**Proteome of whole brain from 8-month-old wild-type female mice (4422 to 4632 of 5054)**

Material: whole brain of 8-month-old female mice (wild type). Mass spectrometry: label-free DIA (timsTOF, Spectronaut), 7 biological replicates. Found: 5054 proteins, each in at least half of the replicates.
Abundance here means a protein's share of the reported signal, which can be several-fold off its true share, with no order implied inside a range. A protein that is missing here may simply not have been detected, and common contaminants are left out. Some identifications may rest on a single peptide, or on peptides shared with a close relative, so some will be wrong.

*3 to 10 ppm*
0610012G03Rik (RIKEN cDNA 0610012G03 gene); Aars2 (Alanine--tRNA ligase, mitochondrial); Acbd5 (Acyl-CoA-binding domain-containing protein 5); Adpgk (ADP-dependent glucokinase); Akt2 (RAC-beta serine/threonine-protein kinase); Anapc5 (Anaphase-promoting complex subunit 5); Apoc3 (Apolipoprotein C-III); Arhgef17 (Rho guanine nucleotide exchange factor 17); Ash2l (Set1/Ash2 histone methyltransferase complex subunit ASH2); Atrn (Attractin); B3gat3 (Galactosylgalactosylxylosylprotein 3-beta-glucuronosyltransferase 3); Bag1 (BAG family molecular chaperone regulator 1); Bcap29 (B-cell receptor-associated protein 29); Bloc1s1 (Biogenesis of lysosome-related organelles complex 1 subunit 1); Bltp1 (Bridge-like lipid transfer protein family member 1); Brinp2 (BMP/retinoic acid-inducible neural-specific protein 2).
Btf3 (Transcription factor BTF3); Bzw2 (eIF5-mimic protein 1); Casp3 (Caspase-3); Casq2 (Calsequestrin-2); Ccdc85c (Coiled-coil domain-containing protein 85C); Cdh6 (Cadherin-6); Cdk16 (Cyclin-dependent kinase 16); Cers2 (Ceramide synthase 2); Chchd4 (Mitochondrial intermembrane space import and assembly protein 40); Cisd3 (CDGSH iron-sulfur domain-containing protein 3, mitochondrial); Clcc1 (Chloride channel CLIC-like protein 1); Cnot11 (CCR4-NOT transcription complex subunit 11); Cnr1 (Cannabinoid receptor 1); Cog2 (Conserved oligomeric Golgi complex subunit 2); Col18a1 (Collagen alpha-1(XVIII) chain); Col6a2 (Collagen alpha-2(VI) chain).
Commd4 (COMM domain-containing protein 4); Commd7 (COMM domain-containing protein 7); Coq4 (Ubiquinone biosynthesis protein COQ4 homolog, mitochondrial); Coq8b (Atypical kinase COQ8B, mitochondrial); Cox15 (Heme A synthase COX15); Cplx3 (Complexin-3); Csnk1g1 (Casein kinase I isoform gamma-1); Cstf1 (Cleavage stimulation factor subunit 1); Cstf3 (Cleavage stimulation factor subunit 3); Ctc1 (CST complex subunit CTC1); Ctcf (Transcriptional repressor CTCF); Ctnnbl1 (Beta-catenin-like protein 1); Cxadr (Coxsackievirus and adenovirus receptor homolog); Cystm1 (Cysteine-rich and transmembrane domain-containing protein 1); Dcc (Netrin receptor DCC); Dcun1d3 (DCN1-like protein 3).
Ddrgk1 (DDRGK domain-containing protein 1); Dennd4b (DENN domain-containing protein 4B); Desi1 (Desumoylating isopeptidase 1); Dhx57 (Putative ATP-dependent RNA helicase DHX57); Dnajc10 (DnaJ homolog subfamily C member 10); Epb42 (Protein 4.2); Epha5 (Ephrin type-A receptor 5); Erlin1 (Erlin-1); Fam151b (Protein FAM151B); Fam217b (Family with sequence similarity 217, member B); Fam234a (Protein FAM234A); Fgfr3 (Fibroblast growth factor receptor 3); Frmd5 (FERM domain-containing protein 5); Frmpd3 (FERM and PDZ domain-containing 3); Galnt16 (Polypeptide N-acetylgalactosaminyltransferase 16); Gbp2 (Guanylate-binding protein 2).
Gdap2 (Ganglioside-induced differentiation-associated protein 2); Gfm2 (Ribosome-releasing factor 2, mitochondrial); Grik3 (Glutamate receptor ionotropic, kainate 3); Grk3 (G protein-coupled receptor kinase 3); H1f10 (H1 histone family, member X); H2-Q10 (H-2 class I histocompatibility antigen, Q10 alpha chain); H3-5/H3-3a (Histone H3.3C); H3c2 (Histone H3.2); Hars2 (Histidine--tRNA ligase, mitochondrial); Heph (Hephaestin); Hmbs (Porphobilinogen deaminase); Hmgb2 (High mobility group protein B2); Il6st (Interleukin-6 receptor subunit beta); Impdh1 (Inosine-5'-monophosphate dehydrogenase 1); Ints3 (Integrator complex subunit 3); Ip6k1 (Inositol hexakisphosphate kinase 1).
Itga1 (Integrin alpha-1); Kcmf1 (E3 ubiquitin-protein ligase KCMF1); Kcnab1 (Voltage-gated potassium channel subunit beta-1); Kifc2 (Kinesin-like protein); Kptn (KICSTOR complex protein kaptin); Lamb1 (Laminin subunit beta-1); Lamtor2 (Ragulator complex protein LAMTOR2); Lgi4 (Leucine-rich repeat LGI family member 4); Lias (Lipoyl synthase, mitochondrial); Limd2 (LIM domain-containing protein 2); Lrfn1 (Leucine-rich repeat and fibronectin type III domain-containing protein 1); Lrrc20 (Leucine-rich repeat-containing protein 20); Lrrtm4 (Leucine-rich repeat transmembrane neuronal protein 4); Lrtm2 (Leucine-rich repeat and transmembrane domain-containing protein 2); Lyst (Lysosomal-trafficking regulator); Maged2 (MAGE family member D2).
Magee1 (Melanoma-associated antigen E1); Mapk8 (Mitogen-activated protein kinase 8); Matk (Megakaryocyte-associated tyrosine-protein kinase); Matn4 (Matrilin-4); Mbd3 (Methyl-CpG-binding domain protein 3); Mboat7 (Membrane-bound acylglycerophosphatidylinositol O-acyltransferase MBOAT7); Mief1 (Mitochondrial dynamics protein MID51); Minpp1 (Multiple inositol polyphosphate phosphatase 1); Mios (GATOR2 complex protein MIOS); Mkrn2 (E3 ubiquitin-protein ligase makorin-2); Mob2 (MOB kinase activator 2); Mpped2 (Metallophosphoesterase MPPED2); Mrpl27 (Large ribosomal subunit protein bL27m); Mrpl47 (Large ribosomal subunit protein uL29m); Msi1 (RNA-binding protein Musashi homolog 1); Naaa (N-acylethanolamine-hydrolyzing acid amidase).
Nat14 (Probable N-acetyltransferase 14); Ncbp2 (Nuclear cap-binding protein subunit 2); Ncoa1 (Nuclear receptor coactivator 1); Ndufaf6 (NADH dehydrogenase (ubiquinone) complex I, assembly factor 6); Ndufaf7 (Protein arginine methyltransferase NDUFAF7, mitochondrial); Nek9 (Serine/threonine-protein kinase Nek9); Nell2 (Protein kinase C-binding protein NELL2); Nemf (Ribosome quality control complex subunit NEMF); Nr3c1 (Glucocorticoid receptor); Nrp1 (Neuropilin-1); Nsg1 (Neuronal vesicle trafficking-associated protein 1); Ntpcr (Cancer-related nucleoside-triphosphatase homolog); Nubp2 (Cytosolic Fe-S cluster assembly factor NUBP2); Nufip2 (FMR1-interacting protein NUFIP2); Otulin (Ubiquitin thioesterase otulin); P33monox (Putative monooxygenase p33MONOX).
Pag1 (Phosphoprotein associated with glycosphingolipid-enriched microdomains 1); Panx2 (Pannexin-2); Pdlim4 (PDZ and LIM domain protein 4); Pelo (Protein pelota homolog); Pelp1 (Proline-, glutamic acid- and leucine-rich protein 1); Phyhd1 (Phytanoyl-CoA dioxygenase domain-containing protein 1); Pigt (GPI-anchor transamidase component PIGT); Pik3cb (Phosphatidylinositol 4,5-bisphosphate 3-kinase catalytic subunit beta isoform); Pja1 (E3 ubiquitin-protein ligase Praja-1); Pmvk (Phosphomevalonate kinase); Pnkp (Bifunctional polynucleotide phosphatase/kinase); Podxl (Podocalyxin); Ppcdc (Phosphopantothenoylcysteine decarboxylase); Ppp1r14b (Protein phosphatase 1 regulatory subunit 14B); Prkag1 (5'-AMP-activated protein kinase subunit gamma-1); Prom1 (Prominin-1).
Prorsd1 (Prolyl-tRNA synthetase associated domain-containing protein 1); Prpf3 (U4/U6 small nuclear ribonucleoprotein Prp3); Prpf31 (U4/U6 small nuclear ribonucleoprotein Prp31); Prrc1 (Protein PRRC1); Ptar1 (Protein prenyltransferase alpha subunit repeat-containing 1); Ptpn2 (Tyrosine-protein phosphatase non-receptor type 2); Ranbp10 (Ran-binding protein 10); Rbm15 (RNA-binding protein 15); Rims4 (Regulating synaptic membrane exocytosis protein 4); Rnf157 (E3 ubiquitin ligase Rnf157); Rnf25 (E3 ubiquitin-protein ligase RNF25); Rpa2 (Replication protein A 32 kDa subunit); Rpl22l1 (Ribosomal protein eL22-like 1); Rsl1d1 (Ribosomal L1 domain-containing protein 1); Rusf1 (RUS family member 1); Sash1 (SAM and SH3 domain-containing protein 1).
Scpep1 (Retinoid-inducible serine carboxypeptidase); Sdf2 (Stromal cell-derived factor 2); Sec14l1 (SEC14-like protein 1); Sephs2 (Selenide, water dikinase 2); Shf (SH2 domain-containing adapter protein F); Sipa1l3 (Signal-induced proliferation-associated 1-like protein 3); Slc1a1 (Excitatory amino acid transporter 3); Slc9a7 (Sodium/hydrogen exchanger 7); Slitrk5 (SLIT and NTRK-like protein 5); Smarce1 (SWI/SNF-related matrix-associated actin-dependent regulator of chromatin subfamily E member 1); Smchd1 (Structural maintenance of chromosomes flexible hinge domain-containing protein 1); Smpdl3a (Cyclic GMP-AMP phosphodiesterase SMPDL3A); Smug1 (Single-strand selective monofunctional uracil DNA glycosylase); Snx32 (Sorting nexin-32); Spata2 (Spermatogenesis-associated protein 2); Srp14 (Signal recognition particle 14 kDa protein).
Srrm1 (Serine/arginine repetitive matrix protein 1); Stk4 (Serine/threonine-protein kinase 4); Stx18 (Syntaxin-18); Syt5 (Synaptotagmin-5); Tbc1d22a (TBC1 domain family member 22A); Tbc1d7 (TBC1 domain family member 7); Tcaf1 (TRPM8 channel-associated factor 1); Tecpr2 (Tectonin beta-propeller repeat-containing 2); Tenm3 (Teneurin-3); Terf2ip (Telomeric repeat-binding factor 2-interacting protein 1); Tex264 (Testis-expressed protein 264 homolog); Thoc1 (THO complex subunit 1); Tmem132e (Transmembrane protein 132E); Tmem87a (Transmembrane protein 87A); Tnfaip8l3 (Tumor necrosis factor alpha-induced protein 8-like protein 3); Tpd52l1 (Tumor protein D53).
Tpgs1 (Tubulin polyglutamylase complex subunit 1); Trappc14 (Trafficking protein particle complex subunit 14); Trhde (Thyrotropin-releasing hormone-degrading ectoenzyme); Trip11 (Thyroid hormone receptor interactor 11); Txnl4a (Thioredoxin-like protein 4A); Tyw5 (tRNA wybutosine-synthesizing protein 5); Ube2g2 (Ubiquitin-conjugating enzyme E2 G2); Uevld (Ubiquitin-conjugating enzyme E2 variant 3); Uhrf1bp1 (UHRF1 (ICBP90)-binding protein 1); Urm1 (Ubiquitin-related modifier 1); Use1 (Vesicle transport protein USE1); Vps26c (Vacuolar protein sorting-associated protein 26C); Vps37b (Vacuolar protein sorting-associated protein 37B); Wdr81 (WD repeat-containing protein 81); Wwp1 (NEDD4-like E3 ubiquitin-protein ligase WWP1); Xrn1 (5'-3' exoribonuclease 1).
Yif1b (Protein YIF1B); Ythdc2 (3'-5' RNA helicase YTHDC2); Zc3h4 (Zinc finger CCCH domain-containing protein 4).